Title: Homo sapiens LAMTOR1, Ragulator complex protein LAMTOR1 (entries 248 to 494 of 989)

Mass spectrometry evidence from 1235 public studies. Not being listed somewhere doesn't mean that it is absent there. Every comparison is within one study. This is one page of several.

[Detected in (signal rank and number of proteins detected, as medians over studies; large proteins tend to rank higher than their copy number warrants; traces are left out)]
* SK-N-SH cells (Homo sapiens with Japanese encephalitis virus)  no. 1200 of 3200 (1 study)
* NT2 cells  no. 1600 of 6100 (2 studies, 1500 to 1700)
* PNT1A cells  no. 1500 of 5300 (1 study)
* circulating osteoprogenitor cells  no. 1100 of 2900 (1 study)
* MRC-5 cells  no. 1300 of 3600 (2 studies, 780 to 1700)
* THP-1 cells (Homo sapiens with Mycobacterium marinum)  no. 1200 of 3100 (1 study)
* colon goblet cells  no. 1700 of 6800 (1 study)
* Panc-1 cells  no. 1700 of 6600 (5 studies, 1300 to 2400)
* N/TERT-1 keratinocytes  no. 1800 of 6900 (1 study)
* brain microvascular endothelial cells  no. 1500 of 4900 (5 studies, 1200 to 1500)
* HMEC-1 cells  no. 1200 of 3300 (1 study)
* OCI-AML2 cells  no. 1500 of 5200 (2 studies, 1100 to 2000)
* left ventricle  no. 1500 of 5000 (5 studies, 1100 to 2000)
* medulla oblongata  no. 1200 of 2900 (1 study)
* cultured breast cell line  no. 1800 of 6900 (1 study)
* visceral adipose tissue  no. 1000 of 2300 (1 study)
* glomerulus  no. 1200 of 2900 (2 studies, 1100 to 1200)
* MDA-MB-468 cells  no. 1600 of 5400 (4 studies, 1200 to 3200)
* colorectal tumor  no. 1500 of 5100 (4 studies, 1400 to 2100)
* gastric tumor tissue  no. 840 of 1500 (1 study)
* HPNE cells  no. 1500 of 4900 (1 study)
* pancreas  no. 1700 of 6200 (3 studies, 990 to 2500)
* Huh7 cells (Homo sapiens with SARS coronavirus)  no. 1800 of 6500 (1 study)
* alveolar type 2 epithelial cells  no. 1100 of 2600 (1 study)
* 2102Ep cells  no. 1200 of 3200 (1 study)
* MKL-1 cells (Homo sapiens with Merkel cell polyomavirus)  no. 1400 of 3900 (1 study)
* endometrium  no. 1400 of 4000 (1 study)
* motor cortex  no. 1200 of 3000 (1 study)
* high-grade glioma  no. 1300 of 3500 (2 studies, 1200 to 1400)
* SK-MEL-28 cells  no. 1800 of 7000 (2 studies, 1500 to 2200)
* HEL92.1.7 cells  no. 1700 of 5800 (1 study)
* proximal tubular epithelial cells  no. 1800 of 6400 (1 study)
* HBEC3-KT cells  no. 1500 of 4600 (1 study)
* Huh7 cells  no. 1900 of 7200 (11 studies, middle half 1500 to 2500)
* monocytes (Homo sapiens with Zika virus)  no. 1200 of 2800 (1 study)
* WI-38 cells  no. 1100 of 2500 (1 study)
* keratinocytes  no. 1400 of 4100 (6 studies, 980 to 2700)
* SH-SY5Y cells  no. 2000 of 7500 (12 studies, middle half 1600 to 3100)
* astrocytes  no. 1600 of 4800 (2 studies, 1200 to 1900)
* BeWo b30 cells  no. 1400 of 4000 (1 study)
* H226 cells  no. 1300 of 3100 (1 study)
* SK-OV-3 cells  no. 1500 of 4400 (4 studies, 1000 to 2100)
* SUP-T1 cells  no. 1200 of 2700 (2 studies, 1000 to 1300)
* heart  no. 1300 of 3100 (4 studies, 780 to 2300)
* Merkel cell carcinoma xenograft tumor (Homo sapiens with Mus musculus)  no. 2400 of 11000 (1 study)
* colorectal adenoma  no. 1600 of 5200 (2 studies, 1200 to 2100)
* melanoma  no. 2000 of 7300 (3 studies, 1400 to 3400)
* intestinal organoid monolayers (Homo sapiens with microbial community)  no. 1800 of 6300 (1 study)
* MCF10A cells  no. 1800 of 6300 (7 studies, 1300 to 3300)
* differentiated neural progenitor cells  no. 1800 of 5900 (1 study)
* HPAF-II cells  no. 1300 of 3400 (2 studies, 660 to 2000)
* parietal cortex  no. 1400 of 3700 (1 study)
* K562 cells  no. 1800 of 5900 (22 studies, middle half 1500 to 2100)
* embryonic stem cells  no. 1900 of 7100 (6 studies, 680 to 5100)
* HEK293 cells  no. 1800 of 6000 (44 studies, middle half 1500 to 2500)
* bone marrow mesenchymal stem cells  no. 1200 of 2900 (2 studies, 460 to 2000)
* pericytes (Homo sapiens with Severe acute respiratory syndrome coronavirus 2)  no. 1900 of 6500 (1 study)
* coronary artery endothelial cells  no. 1400 of 3900 (4 studies, 1000 to 2600)
* HEK293T cells  no. 1700 of 5400 (40 studies, middle half 1300 to 2400)
* endometrial stromal cells  no. 820 of 1300 (1 study)
* SET-2 cells  no. 1800 of 5900 (1 study)
* AGS cells  no. 1700 of 5300 (3 studies)
* pancreatic tumor  no. 1700 of 5100 (4 studies, 1500 to 3700)
* KM12 cells  no. 1900 of 6700 (1 study)
* MD55A3 cells  no. 2000 of 7700 (1 study)
* HFF-1 cells (Homo sapiens with Monkeypox virus)  no. 1300 of 3000 (1 study)
* myotubes  no. 1400 of 3700 (2 studies, 550 to 2300)
* Mono-Mac-6 cells  no. 1800 of 6000 (1 study)
* AMO-1 cells  no. 1700 of 5300 (1 study)
* SQ20B cells  no. 1300 of 3200 (1 study)
* cardiac microtissue  no. 1400 of 3300 (1 study)
* pancreatic cancer cells  no. 1900 of 6300 (3 studies, 780 to 2000)
* internal thoracic artery endothelial cells  no. 1300 of 3000 (1 study)
* Huh1 cells  no. 1800 of 5900 (2 studies, 1400 to 2200)
* tonsil  no. 1700 of 5000 (1 study)
* adipose-derived stem cells  no. 1300 of 3100 (1 study)
* RPTEC/TERT1 cells  no. 1400 of 3300 (2 studies, 1100 to 1600)
* H1944 cells  no. 1200 of 2700 (1 study)
* SW480 cells  no. 2000 of 6900 (7 studies, 1100 to 4000)
* fibroblasts  no. 1600 of 4700 (4 studies, 1200 to 2200)
* AML cells  no. 1800 of 5800 (4 studies, 780 to 3100)
* glioblastoma stem cells  no. 1300 of 2900 (2 studies, 1200 to 1400)
* tumor pericytes  no. 1800 of 5600 (1 study)
* SUM159PT cells  no. 1800 of 5500 (5 studies, 810 to 4100)
* colon cancer cells  no. 1900 of 6100 (1 study)
* MCF-7 cells  no. 1600 of 4600 (30 studies, middle half 1300 to 2100)
* lung tumor  no. 1700 of 4700 (5 studies, 1400 to 1900)
* iPSC-derived cardiac cells  no. 2000 of 6800 (1 study)
* oocytes  no. 1100 of 1900 (1 study)
* NCI-H929 cells  no. 2200 of 8500 (1 study)
* esophageal epithelium  no. 1200 of 2500 (1 study)
* KBM-7 cells  no. 2100 of 7500 (1 study)
* OCI-AML3 cells  no. 1600 of 4300 (3 studies, 1100 to 2300)
* HEK293 Flp-In cells  no. 2200 of 8400 (1 study)
* mesenchymal stem cells  no. 1700 of 4800 (4 studies, 1100 to 2800)
* CD4+ CAR-T cells  no. 1700 of 5100 (1 study)
* epidermis  no. 1200 of 2400 (2 studies, 940 to 1500)
* SK-HEP-1 cells  no. 1500 of 3600 (1 study)
* anterior lens capsule  no. 1800 of 5500 (1 study)
* kidney tubules  no. 1700 of 5000 (1 study)
* 22Rv1 cells  no. 1800 of 5600 (6 studies, 470 to 2800)
* dentate gyrus  no. 1700 of 4900 (1 study)
* paraganglioma  no. 1400 of 3500 (1 study)
* podocytes  no. 1200 of 2400 (1 study)
* CHLA-266 cells  no. 1300 of 2700 (1 study)
* naive pluripotent stem cells  no. 1600 of 4300 (1 study)
* NCI-H23 cells  no. 1900 of 6100 (2 studies, 1400 to 2400)
* pancreatic tumor epithelium  no. 1400 of 3200 (1 study)
* U2OS cells  no. 1800 of 5400 (17 studies, middle half 1400 to 2300)
* A375 cells  no. 1900 of 6000 (13 studies, middle half 1500 to 2600)
* pancreatic neuroendocrine neoplasm  no. 2100 of 7000 (1 study)
* SCaBER cells  no. 1800 of 5400 (1 study)
* Huh7 xenograft tumor (Homo sapiens with Mus musculus)  no. 1600 of 4400 (1 study)
* SKM-1 cells  no. 1900 of 6000 (1 study)
* pericytes (Homo sapiens with Human immunodeficiency virus 1 with Severe acute respiratory syndrome coronavirus 2)  no. 2000 of 6500 (1 study)
* Expi293F cells  no. 1400 of 3400 (1 study)
* bone marrow mesenchymal progenitor cells  no. 1500 of 3500 (1 study)
* meningioma  no. 1200 of 2100 (1 study)
* neuroblastoma cells  no. 1500 of 3800 (1 study)
* skeletal muscle  no. 1600 of 4200 (5 studies, 1100 to 3300)
* MM.1S cells  no. 1900 of 5900 (7 studies, 1000 to 3200)
* SaOS-2 cells  no. 1800 of 5400 (2 studies, 940 to 2700)
* bone marrow stromal stem cells  no. 1500 of 3700 (1 study)
* mitral valve  no. 1400 of 3000 (1 study)
* liver metastasis  no. 2100 of 7000 (1 study)
* ERα-CALUX cells  no. 1700 of 4700 (1 study)
* duodenum  no. 970 of 1500 (1 study)
* cerebral organoids  no. 2000 of 6100 (6 studies, 1700 to 2500)
* bone marrow reticulocytes  no. 1100 of 1700 (1 study)
* MelJuSo cells  no. 1800 of 5000 (2 studies, 1600 to 2000)
* Jurkat cells  no. 2000 of 6500 (15 studies, middle half 1700 to 2700)
* SK-N-BE(2) cells  no. 2000 of 6600 (2 studies, 1800 to 2300)
* brain  no. 1800 of 4900 (4 studies, 1400 to 2600)
* articular chondrocytes  no. 2200 of 7200 (1 study)
* BxPC-3 cells  no. 1500 of 3400 (2 studies)
* lung alveoli  no. 1000 of 1700 (1 study)
* iPSC-derived cardiomyocyte differentiation culture  no. 1700 of 4400 (1 study)
* MKN cells  no. 1200 of 2200 (1 study)
* SK-N-SH cells (Homo sapiens with Severe acute respiratory syndrome coronavirus 2)  no. 1700 of 4600 (1 study)
* Caco-2 cells  no. 1700 of 4500 (5 studies, 1200 to 2800)
* BJ-5ta cells  no. 2100 of 6400 (1 study)
* HCT116 cells  no. 1900 of 5400 (32 studies, middle half 1600 to 2300)
* hTERT-BJ-5ta fibroblasts  no. 1200 of 2300 (1 study)
* SW480 and SW620 cells  no. 1600 of 3700 (1 study)
* LM3 cells  no. 1900 of 5300 (1 study)
* enteroids  no. 2000 of 6300 (1 study)
* lymphoblastoid cells  no. 1600 of 3600 (2 studies, 1400 to 1700)
* sputum  no. 1200 of 2200 (2 studies, 1100 to 1400)
* PEER cells  no. 1500 of 3400 (1 study)
* D283 Med cells  no. 2500 of 9600 (1 study)
* SK-N-BE(2) cells (Homo sapiens with Human alphaherpesvirus 3)  no. 1900 of 5600 (1 study)
* SNU-C5 cells (Homo sapiens with Escherichia coli)  no. 2500 of 9100 (1 study)
* ReN-derived astrocytes  no. 1300 of 2300 (1 study)
* N/TERT keratinocytes  no. 1800 of 4700 (1 study)
* NT2-D1 cells  no. 1800 of 4800 (1 study)
* RH36 cells  no. 1700 of 4300 (1 study)
* HSC-6 cells  no. 1500 of 3200 (1 study)
* LOUCY cells  no. 1600 of 3600 (1 study)
* JeKo-1 cells  no. 2000 of 5500 (1 study)
* myocardium  no. 2100 of 6000 (1 study)
* retinal pigment epithelium  no. 2200 of 7100 (1 study)
* SKOV3-IP1 cells  no. 2100 of 6300 (1 study)
* carotid artery  no. 1200 of 2200 (1 study)
* lung  no. 1500 of 3400 (9 studies, middle half 1100 to 2400)
* RERF-LC-KJ cells  no. 1500 of 3300 (1 study)
* SW620 cells  no. 2200 of 6500 (5 studies, 1200 to 3800)
* BJ fibroblasts  no. 1300 of 2500 (1 study)
* interventricular septum  no. 2000 of 5400 (1 study)
* colon organoids  no. 2000 of 5400 (2 studies, 1900 to 2000)
* SK-MEL-2 cells  no. 2200 of 6600 (1 study)
* HSB-2 cells  no. 1500 of 3300 (1 study)
* esophagus  no. 2000 of 5800 (3 studies, 1700 to 3300)
* carotid atherosclerotic plaque  no. 1800 of 4400 (1 study)
* RKO cells  no. 2100 of 5900 (7 studies, 1400 to 4700)
* gastric cancer cell lines  no. 2300 of 7500 (1 study)
* TIG-3 cells  no. 2200 of 6700 (1 study)
* HT-1080 cells  no. 1900 of 5000 (5 studies, 1400 to 3900)
* AsPC-1 cells  no. 1700 of 4000 (3 studies, 1300 to 2300)
* pheochromocytoma cells  no. 1600 of 3600 (1 study)
* iPSC-derived podocytes  no. 1600 of 3400 (1 study)
* cancer cell lines  no. 2300 of 6900 (2 studies, 1700 to 2800)
* SNU-C5 cells  no. 2400 of 8000 (1 study)
* colorectal cancer organoids  no. 2200 of 6300 (2 studies, 2100 to 2200)
* intracellular in epithelial cells (Pseudomonas aeruginosa with Homo sapiens)  no. 1800 of 4200 (1 study)
* epidermis of skin equivalent  no. 1600 of 3700 (1 study)
* BT-474 cells  no. 2100 of 6100 (3 studies, 1300 to 4200)
* Capan-2 cells  no. 1700 of 3700 (2 studies, 1600 to 1700)
* PLB-985 cells  no. 2100 of 5900 (1 study)
* HaCaT cells  no. 1900 of 4900 (6 studies, 640 to 3600)
* Burkitt lymphoma tumor  no. 1900 of 4900 (1 study)
* VM-Cub-1 cells  no. 1300 of 2400 (1 study)
* SK-BR-3 cells  no. 1800 of 4500 (2 studies, 1400 to 2200)
* GAMG cells  no. 2300 of 7000 (2 studies, 1900 to 2600)
* OCI-AML5 cells  no. 2100 of 5900 (1 study)
* left atrial appendage  no. 1300 of 2200 (1 study)
* head and neck squamous cell carcinoma tumor  no. 2600 of 9200 (1 study)
* right atrial appendage  no. 1700 of 3900 (1 study)
* thrombus  no. 1300 of 2300 (1 study)
* JJN-3 cells  no. 2500 of 8400 (1 study)
* SIG-M5 cells  no. 2100 of 5800 (1 study)
* thyroid  no. 1300 of 2200 (1 study)
* CD3+ T cells  no. 1500 of 3100 (1 study)
* MOLT-16 cells  no. 1600 of 3400 (1 study)
* JSQ-3 cells  no. 1600 of 3300 (1 study)
* SK-MEL-239 cells  no. 1900 of 4700 (1 study)
* substantia nigra  no. 2000 of 5000 (2 studies, 1600 to 2300)
* SD-1 cells  no. 2100 of 5700 (1 study)
* CD4+CCR6+ T cells  no. 2000 of 5000 (1 study)
* brainstem  no. 1800 of 4000 (1 study)
* breast  no. 2100 of 5900 (3 studies, 990 to 3100)
* premotor cortex  no. 1700 of 3700 (1 study)
* OMM2.3 cells  no. 1600 of 3300 (1 study)
* WPMY-1 cells  no. 1600 of 3100 (1 study)
* frontal cortex  no. 1800 of 3900 (4 studies, 1500 to 3300)
* ALL-SIL cells  no. 1600 of 3300 (1 study)
* DLD-1 cells  no. 1900 of 4600 (7 studies, 1200 to 3600)
* pelvis bone marrow  no. 2100 of 5500 (1 study)
* LX-2 cells  no. 2400 of 7300 (2 studies, 2300 to 2600)
* A549 cells  no. 2300 of 6400 (24 studies, middle half 1700 to 3500)
* skin-derived mast cells  no. 1800 of 4100 (1 study)
* left atrium  no. 2100 of 5300 (1 study)
* H4 neuroglioma cells  no. 1700 of 3500 (1 study)
* OECM-1 cells  no. 2300 of 6700 (1 study)
* MIA PaCa-2 cells  no. 2200 of 6100 (8 studies, middle half 1600 to 2700)
* HepaRG cells  no. 1400 of 2200 (2 studies, 1300 to 1400)
* PL-21 cells  no. 2200 of 5700 (1 study)
* hematopoietic stem cells  no. 1700 of 3500 (1 study)
* CD8+ T cells  no. 1500 of 2600 (3 studies, 1400 to 1600)
* HepG2 cells  no. 2300 of 6400 (16 studies, middle half 1800 to 2700)
* THP-1 macrophages (Homo sapiens with Vaccinia virus)  no. 2400 of 7200 (1 study)
* 293T cells  no. 2100 of 5400 (2 studies, 1300 to 2900)
* KG-1a cells  no. 2200 of 6000 (1 study)
* CCRF-CEM cells  no. 1700 of 3600 (1 study)
* MDA-MB-231 cells  no. 2000 of 4700 (26 studies, middle half 1600 to 2700)
* CD8+ T cell clones  no. 1500 of 2800 (1 study)
* Huh7 cells (Homo sapiens with Severe acute respiratory syndrome coronavirus 2)  no. 2200 of 5900 (2 studies, 1600 to 2800)
* Calu-3 cells  no. 2500 of 7400 (2 studies, 2100 to 2800)
* fibroblasts (Homo sapiens with human cytomegalovirus)  no. 2300 of 6600 (1 study)
* meibomian gland carcinoma cells  no. 1800 of 3800 (1 study)
* iPSC-derived neurons  no. 2300 of 6600 (5 studies, 1900 to 5100)
* NCI-H838 cells  no. 1600 of 3100 (1 study)
* iPSC-derived myoblasts  no. 2200 of 5700 (1 study)
* intestinal epithelial cell monolayers  no. 2100 of 5500 (1 study)
* MM6 cells  no. 2200 of 5900 (1 study)
* IMR-32 cells  no. 1600 of 3200 (1 study)
* kidney tubulointerstitium  no. 2400 of 6800 (1 study)
* NCI-H1650 cells  no. 1700 of 3300 (1 study)